**Chlamydomonas reinhardtii CHLRE_02g077300v5, rRNA 2'-O-methyltransferase fibrillarin**

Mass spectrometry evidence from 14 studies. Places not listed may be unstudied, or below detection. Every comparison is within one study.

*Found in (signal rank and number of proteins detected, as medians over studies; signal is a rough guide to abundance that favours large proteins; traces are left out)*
cultured cells  rank 260 of 2600 (11 studies, middle half 200 to 300)

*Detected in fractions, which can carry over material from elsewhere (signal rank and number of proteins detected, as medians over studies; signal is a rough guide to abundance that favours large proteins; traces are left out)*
cultured cells, nucleus  rank 10 of 460 (1 study)
cultured cells, membranes  rank 59 of 1800 (1 study)
cultured cells, thylakoids  rank 130 of 2200 (1 study)